## PBANKA_1219300 – heat shock protein 110, putative, Plasmodium berghei

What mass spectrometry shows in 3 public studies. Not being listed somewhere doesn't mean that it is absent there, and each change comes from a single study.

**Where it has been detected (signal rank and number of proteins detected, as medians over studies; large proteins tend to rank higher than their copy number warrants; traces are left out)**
zygotes: #35 of 1200 (1 study)
schizonts: #290 of 1800 (1 study)
salivary gland (Anopheles gambiae with Plasmodium berghei): #1400 of 3000 (1 study)

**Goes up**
Plasmodium berghei infection vs uninfected, in salivary glands of adult female Anopheles gambiae mosquitoes: quantified only in P. berghei infected (n=3)